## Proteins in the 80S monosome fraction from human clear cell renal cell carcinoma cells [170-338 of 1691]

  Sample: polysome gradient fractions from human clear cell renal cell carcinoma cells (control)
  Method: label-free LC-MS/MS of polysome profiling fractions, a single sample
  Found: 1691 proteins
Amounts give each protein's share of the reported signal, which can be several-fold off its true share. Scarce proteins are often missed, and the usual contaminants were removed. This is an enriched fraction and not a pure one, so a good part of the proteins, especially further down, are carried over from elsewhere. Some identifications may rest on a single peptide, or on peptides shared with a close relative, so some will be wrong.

170. TECR Very-long-chain enoyl-CoA reductase | 0.085%, usual location: endoplasmic reticulum
171. LARP1 La-related protein 1 | 0.085%, usual location: cytoplasm and cytoplasmic granule
172. AIMP1 Aminoacyl tRNA synthase complex-interacting multifunctional protein 1 | 0.084%, usual location: nucleus and cytoplasm
173. H1-3 Histone H1.3 | 0.082%, usual location: nucleus and chromosome
174. VAPA Vesicle-associated membrane protein-associated protein A | 0.079%, usual location: endoplasmic reticulum and cell membrane
175. WDR12 Ribosome biogenesis protein WDR12 | 0.079%, usual location: nucleus and nucleolus
176. HDLBP Vigilin | 0.079%, usual location: cytoplasm and nucleus
177. CAD Multifunctional protein CAD | 0.078%, usual location: cytoplasm and nucleus
178. CCDC124 Coiled-coil domain-containing protein 124 | 0.078%, usual location: cytoplasm and cytoskeleton
179. FABP5 Fatty acid-binding protein 5 | 0.078%, usual location: cytoplasm and nucleus
180. UBR4 E3 ubiquitin-protein ligase UBR4 | 0.076%, usual location: cytoplasm and cytoskeleton
181. EIF3B Eukaryotic translation initiation factor 3 subunit B | 0.076%, usual location: cytoplasm and stress granule
182. LSG1 Large subunit GTPase 1 homolog | 0.075%, usual location: cytoplasm and endoplasmic reticulum
183. PRDX1 Peroxiredoxin-1 | 0.075%, usual location: cytoplasm and melanosome
184. INTS6 Integrator complex subunit 6 | 0.075%, usual location: nucleus and chromosome
185. PABPC4 Polyadenylate-binding protein 4 | 0.075%, usual location: cytoplasm
186. MTDH Protein LYRIC | 0.073%, usual location: endoplasmic reticulum and nucleus
187. PRPF6 Pre-mRNA-processing factor 6 | 0.071%, usual location: nucleus and nucleoplasm
188. MRPS22 Small ribosomal subunit protein mS22 | 0.071%, usual location: mitochondrion
189. ENO1 Alpha-enolase | 0.071%, usual location: cytoplasm and cell membrane
190. ABCD3 ATP-binding cassette sub-family D member 3 | 0.069%, usual location: peroxisome
191. SRSF6 Serine/arginine-rich splicing factor 6 | 0.069%, usual location: nucleus
192. YWHAE 14-3-3 protein epsilon | 0.069%, usual location: nucleus and cytoplasm
193. ST13 Hsc70-interacting protein | 0.067%, usual location: cytoplasm
194. SRPK1 SRSF protein kinase 1 | 0.066%, usual location: cytoplasm and nucleus
195. EIF3E Eukaryotic translation initiation factor 3 subunit E | 0.065%, usual location: cytoplasm and nucleus
196. RPL36AL Ribosomal protein eL42-like | 0.065%, usual location: cytoplasm
197. UQCRC1 Cytochrome b-c1 complex subunit 1, mitochondrial | 0.064%, usual location: mitochondrion
198. ALDH18A1 Delta-1-pyrroline-5-carboxylate synthase | 0.064%, usual location: mitochondrion
199. RPL22L1 Ribosomal protein eL22-like | 0.063%
200. GTPBP4 GTP-binding protein 4 | 0.063%, usual location: nucleus and nucleolus
201. ILF2 Interleukin enhancer-binding factor 2 | 0.062%, usual location: nucleus and nucleolus
202. MRPS27 Small ribosomal subunit protein mS27 | 0.062%, usual location: cytoplasm and mitochondrion
203. IMPDH2 Inosine-5'-monophosphate dehydrogenase 2 | 0.06%, usual location: cytoplasm and nucleus
204. TXN Thioredoxin | 0.059%, usual location: nucleus and cytoplasm
205. CLTB Clathrin light chain B | 0.059%, usual location: cytoplasmic vesicle membrane and membrane
206. ATP5PB ATP synthase peripheral stalk subunit b, mitochondrial | 0.059%, usual location: mitochondrion
207. MRPS5 Small ribosomal subunit protein uS5m | 0.058%, usual location: mitochondrion
208. MRPL9 Large ribosomal subunit protein bL9m | 0.058%, usual location: mitochondrion
209. RNF213 E3 ubiquitin-protein ligase RNF213 | 0.058%, usual location: cytoplasm and cytosol
210. STOML2 Stomatin-like protein 2, mitochondrial | 0.057%, usual location: cell membrane and mitochondrion
211. MRPL37 Large ribosomal subunit protein mL37 | 0.056%, usual location: mitochondrion
212. UBR5 E3 ubiquitin-protein ligase UBR5 | 0.055%, usual location: nucleus and cytoplasm
213. MRPS9 Small ribosomal subunit protein uS9m | 0.054%, usual location: mitochondrion
214. AIMP2 Aminoacyl tRNA synthase complex-interacting multifunctional protein 2 | 0.054%, usual location: cytoplasm and cytosol
215. MRPL19 Large ribosomal subunit protein bL19m | 0.053%, usual location: mitochondrion
216. VDAC1 Non-selective voltage-gated ion channel VDAC1 | 0.053%, usual location: mitochondrion and cell membrane
217. MRPS26 Small ribosomal subunit protein mS26 | 0.053%, usual location: mitochondrion
218. LYZ Lysozyme C | 0.052%, usual location: secreted
219. NDUFS1 NADH-ubiquinone oxidoreductase 75 kDa subunit, mitochondrial | 0.052%, usual location: mitochondrion
220. ATP2A2 Sarcoplasmic/endoplasmic reticulum calcium ATPase 2 | 0.052%, usual location: endoplasmic reticulum and sarcoplasmic reticulum membrane
221. SNRPD2 Small nuclear ribonucleoprotein Sm D2 | 0.052%, usual location: cytoplasm and cytosol
222. MRPL46 Large ribosomal subunit protein mL46 | 0.051%, usual location: mitochondrion
223. MRPL47 Large ribosomal subunit protein uL29m | 0.051%, usual location: mitochondrion
224. RPL39 Large ribosomal subunit protein eL39 | 0.051%, usual location: cytoplasm
225. WDR7 WD repeat-containing protein 7 | 0.05%
226. DHCR7 7-dehydrocholesterol reductase | 0.05%, usual location: endoplasmic reticulum
227. EIF6 Eukaryotic translation initiation factor 6 | 0.05%, usual location: cytoplasm and nucleus
228. PRKRA Interferon-inducible double-stranded RNA-dependent protein kinase activator A | 0.05%, usual location: cytoplasm and perinuclear region
229. HSP90AA1 Heat shock protein HSP 90-alpha | 0.049%, usual location: nucleus and cytoplasm
230. PSMD3 26S proteasome non-ATPase regulatory subunit 3 | 0.049%
231. EFTUD2 116 kDa U5 small nuclear ribonucleoprotein component | 0.049%, usual location: nucleus
232. H2AC11 Histone H2A type 1 | 0.049%, usual location: nucleus and chromosome
233. EIF3I Eukaryotic translation initiation factor 3 subunit I | 0.049%, usual location: cytoplasm
234. HNRNPR Heterogeneous nuclear ribonucleoprotein R | 0.048%, usual location: nucleus and microsome
235. HSPB1 Heat shock protein beta-1 | 0.048%, usual location: cytoplasm and nucleus
236. RPN2 Dolichyl-diphosphooligosaccharide--protein glycosyltransferase subunit 2 | 0.048%, usual location: endoplasmic reticulum
237. CAT Catalase | 0.047%, usual location: peroxisome
238. RPL37 Large ribosomal subunit protein eL37 | 0.047%, usual location: cytoplasm
239. MOV10 Helicase MOV-10 | 0.047%, usual location: cytoplasm and p-body
240. EIF3L Eukaryotic translation initiation factor 3 subunit L | 0.047%, usual location: cytoplasm
241. S100A9 Protein S100-A9 | 0.047%, usual location: secreted and cytoplasm
242. PSMC5 26S proteasome regulatory subunit 8 | 0.046%, usual location: cytoplasm and nucleus
243. TSR1 Pre-rRNA-processing protein TSR1 homolog | 0.046%, usual location: nucleus and nucleolus
244. NMD3 60S ribosomal export protein NMD3 | 0.046%, usual location: cytoplasm and nucleus
245. MRTO4 mRNA turnover protein 4 homolog | 0.046%, usual location: nucleus and nucleolus
246. DNAJA1 DnaJ homolog subfamily A member 1 | 0.046%, usual location: membrane and cytoplasm
247. MRPS15 Small ribosomal subunit protein uS15m | 0.045%, usual location: mitochondrion
248. SEC61A1 Protein transport protein Sec61 subunit alpha isoform 1 | 0.045%, usual location: endoplasmic reticulum
249. H4C1 Histone H4 | 0.045%, usual location: nucleus and chromosome
250. DDX23 Probable ATP-dependent RNA helicase DDX23 | 0.045%, usual location: nucleus and chromosome
251. EIF3H Eukaryotic translation initiation factor 3 subunit H | 0.044%, usual location: cytoplasm
252. MRPL11 Large ribosomal subunit protein uL11m | 0.044%, usual location: mitochondrion
253. PSMD2 26S proteasome non-ATPase regulatory subunit 2 | 0.044%
254. DDX20 Probable ATP-dependent RNA helicase DDX20 | 0.044%, usual location: cytoplasm and nucleus
255. PSMD1 26S proteasome non-ATPase regulatory subunit 1 | 0.043%
256. PTCD3 Small ribosomal subunit protein mS39 | 0.043%, usual location: mitochondrion
257. GYG1 Glycogenin-1 | 0.043%, usual location: cytoplasm and nucleus
258. TLN1 Talin-1 | 0.042%, usual location: cell projection and ruffle membrane
259. TUBA4A Tubulin alpha-4A chain | 0.042%, usual location: cytoplasm and cytoskeleton
260. ARG1 Arginase-1 | 0.042%, usual location: cytoplasm and cytoplasmic granule
261. VDAC2 Non-selective voltage-gated ion channel VDAC2 | 0.042%, usual location: mitochondrion and membrane
262. ALDOA Fructose-bisphosphate aldolase A | 0.041%, usual location: cytoplasm and myofibril
263. TUBG1 Tubulin gamma-1 chain | 0.041%, usual location: cytoplasm and cytoskeleton
264. MRPS18A Large ribosomal subunit protein mL66 | 0.041%, usual location: mitochondrion
265. RUVBL2 RuvB-like 2 | 0.041%, usual location: nucleus and nucleoplasm
266. MRPL3 Large ribosomal subunit protein uL3m | 0.041%, usual location: mitochondrion
267. MRPS31 Small ribosomal subunit protein mS31 | 0.041%, usual location: mitochondrion
268. RSL1D1 Ribosomal L1 domain-containing protein 1 | 0.04%, usual location: nucleus and nucleolus
269. FAM120A Constitutive coactivator of PPAR-gamma-like protein 1 | 0.04%, usual location: cytoplasm and cell membrane
270. MRPL24 Large ribosomal subunit protein uL24m | 0.04%, usual location: mitochondrion
271. LARS1 Leucine--tRNA ligase, cytoplasmic | 0.04%, usual location: cytoplasm
272. PEX14 Peroxisomal membrane protein PEX14 | 0.039%, usual location: peroxisome
273. FLNB Filamin-B | 0.039%, usual location: cytoplasm and cell cortex
274. PRDX2 Peroxiredoxin-2 | 0.039%, usual location: cytoplasm
275. MRPL38 Large ribosomal subunit protein mL38 | 0.039%, usual location: mitochondrion
276. FLOT2 Flotillin-2 | 0.039%, usual location: cell membrane and membrane
277. SRSF3 Serine/arginine-rich splicing factor 3 | 0.039%, usual location: nucleus and cytoplasm
278. SEC16A Protein transport protein Sec16A | 0.039%, usual location: endoplasmic reticulum and Golgi
279. ZC3H15 Zinc finger CCCH domain-containing protein 15 | 0.038%, usual location: cytoplasm and nucleus
280. GPRC5A Retinoic acid-induced protein 3 | 0.038%, usual location: cell membrane and cytoplasmic vesicle membrane
281. TCP1 T-complex protein 1 subunit alpha | 0.038%, usual location: cytoplasm and cytosol
282. MYO5B Unconventional myosin-Vb | 0.038%, usual location: cytoplasm
283. C3 Complement C3 | 0.038%, usual location: secreted and cell surface
284. MRPS7 Small ribosomal subunit protein uS7m | 0.038%, usual location: mitochondrion
285. S100A8 Protein S100-A8 | 0.038%, usual location: secreted and cytoplasm
286. RTRAF RNA transcription, translation and transport factor protein | 0.037%, usual location: nucleus and cytoplasm
287. H2BC12 Histone H2B type 1-K | 0.037%, usual location: nucleus and chromosome
288. MRPS2 Small ribosomal subunit protein uS2m | 0.037%, usual location: mitochondrion
289. PKP3 Plakophilin-3 | 0.037%, usual location: nucleus and cell junction
290. MRPS28 Small ribosomal subunit protein bS1m | 0.037%, usual location: mitochondrion
291. CHCHD3 MICOS complex subunit MIC19 | 0.037%, usual location: mitochondrion and cytoplasm
292. MTHFD1 C-1-tetrahydrofolate synthase, cytoplasmic | 0.037%, usual location: cytoplasm
293. P4HB Protein disulfide-isomerase | 0.036%, usual location: endoplasmic reticulum and melanosome
294. DDX1 ATP-dependent RNA helicase DDX1 | 0.036%, usual location: nucleus and cytoplasm
295. TMEM43 Transmembrane protein 43 | 0.036%, usual location: endoplasmic reticulum and nucleus
296. EIF3D Eukaryotic translation initiation factor 3 subunit D | 0.036%, usual location: cytoplasm
297. H3C1 Histone H3.1 | 0.036%, usual location: nucleus and chromosome
298. ITPR2 Inositol 1,4,5-trisphosphate-gated calcium channel ITPR2 | 0.036%, usual location: endoplasmic reticulum and cytoplasmic vesicle
299. XPO1 Exportin-1 | 0.035%, usual location: cytoplasm and nucleus
300. MRPL44 Large ribosomal subunit protein mL44 | 0.035%, usual location: mitochondrion
301. COPG1 Coatomer subunit gamma-1 | 0.035%, usual location: cytoplasm and Golgi
302. LGALS7 Galectin-7 | 0.035%, usual location: cytoplasm and nucleus
303. HACD3 Very-long-chain (3R)-3-hydroxyacyl-CoA dehydratase 3 | 0.035%, usual location: endoplasmic reticulum
304. SRRM2 Serine/arginine repetitive matrix protein 2 | 0.035%, usual location: nucleus
305. KTN1 Kinectin | 0.035%, usual location: endoplasmic reticulum
306. U2AF2 Splicing factor U2AF 65 kDa subunit | 0.035%, usual location: nucleus
307. CSNK2A1 Casein kinase II subunit alpha | 0.034%, usual location: nucleus
308. ATP5F1C ATP synthase F(1) complex subunit gamma, mitochondrial | 0.034%, usual location: mitochondrion
309. EIF3G Eukaryotic translation initiation factor 3 subunit G | 0.034%, usual location: cytoplasm and nucleus
310. FAT1 Protocadherin Fat 1 | 0.034%, usual location: cell membrane and nucleus
311. RUVBL1 RuvB-like 1 | 0.034%, usual location: nucleus and nucleoplasm
312. MRPS18B Small ribosomal subunit protein mS40 | 0.034%, usual location: mitochondrion
313. EIF4G2 Eukaryotic translation initiation factor 4 gamma 2 | 0.034%
314. MRPL15 Large ribosomal subunit protein uL15m | 0.034%, usual location: mitochondrion
315. ACAD9 Complex I assembly factor ACAD9, mitochondrial | 0.033%, usual location: mitochondrion
316. IQGAP1 Ras GTPase-activating-like protein IQGAP1 | 0.033%, usual location: cell membrane and nucleus
317. SRSF1 Serine/arginine-rich splicing factor 1 | 0.033%, usual location: cytoplasm and nucleus
318. MRPL13 Large ribosomal subunit protein uL13m | 0.033%, usual location: mitochondrion
319. VCP Transitional endoplasmic reticulum ATPase | 0.033%, usual location: cytoplasm and cytosol
320. DDX39B Spliceosome RNA helicase DDX39B | 0.033%, usual location: nucleus and cytoplasm
321. SLC25A10 Mitochondrial dicarboxylate carrier | 0.033%, usual location: mitochondrion
322. FASN Fatty acid synthase | 0.032%, usual location: cytoplasm and melanosome
323. NDUFA9 NADH dehydrogenase [ubiquinone] 1 alpha subcomplex subunit 9, mitochondrial | 0.032%, usual location: mitochondrion
324. FBXL6 F-box/LRR-repeat protein 6 | 0.032%
325. EEF1E1 Eukaryotic translation elongation factor 1 epsilon-1 | 0.032%, usual location: cytoplasm and cytosol
326. PSMC2 26S proteasome regulatory subunit 7 | 0.032%, usual location: cytoplasm
327. ITPRID2 Protein ITPRID2 | 0.032%, usual location: cytoplasm
328. COPB1 Coatomer subunit beta | 0.032%, usual location: cytoplasm and Golgi
329. TUBB Tubulin beta chain | 0.032%, usual location: cytoplasm and cytoskeleton
330. EIF4G1 Eukaryotic translation initiation factor 4 gamma 1 | 0.031%, usual location: cytoplasm and nucleus
331. MRPS25 Small ribosomal subunit protein mS25 | 0.031%, usual location: mitochondrion
332. CDC27 Cell division cycle protein 27 homolog | 0.031%, usual location: nucleus and cytoplasm
333. NDUFV1 NADH dehydrogenase [ubiquinone] flavoprotein 1, mitochondrial | 0.031%, usual location: mitochondrion
334. EIF4A1 Eukaryotic initiation factor 4A-I | 0.03%, usual location: cytoplasm and perinuclear region
335. DNAJA2 DnaJ homolog subfamily A member 2 | 0.03%, usual location: membrane
336. RAN GTP-binding nuclear protein Ran | 0.03%, usual location: nucleus and cytoplasm
337. HSPA1B Heat shock 70 kDa protein 1B | 0.03%, usual location: cytoplasm and cytoskeleton
338. THOC6 THO complex subunit 6 | 0.03%, usual location: nucleus